Bos taurus OXSR1, Serine/threonine-protein kinase OSR1 [F1MYV9]

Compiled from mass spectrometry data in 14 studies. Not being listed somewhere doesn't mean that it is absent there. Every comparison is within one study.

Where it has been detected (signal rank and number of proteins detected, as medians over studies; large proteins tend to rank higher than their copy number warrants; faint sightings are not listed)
- granulosa cells: #600 of 4100 (1 study)
- MDBK cells: #870 of 3100 (1 study)
- MDBK cells (Bos taurus with Caprine alphaherpesvirus 1): #920 of 3100 (1 study)
- kidney: #1200 of 5200 (1 study)
- peripheral blood lymphocytes: #780 of 1900 (1 study)
- embryo: #810 of 1700 (1 study)
- arcuate nucleus: #1400 of 4300 (1 study)
- blastocyst: #1000 of 2000 (1 study)
- anterior pituitary: #1500 of 3800 (1 study)
- testis: #1600 of 4400 (1 study)
- milk somatic cells: #970 of 1500 (1 study)
- myoblasts: #1700 of 4800 (1 study)
- rumen epithelium: #1400 of 3000 (1 study)
- submandibular gland: #1400 of 3100 (1 study)
- sperm: #1600 of 2500 (1 study)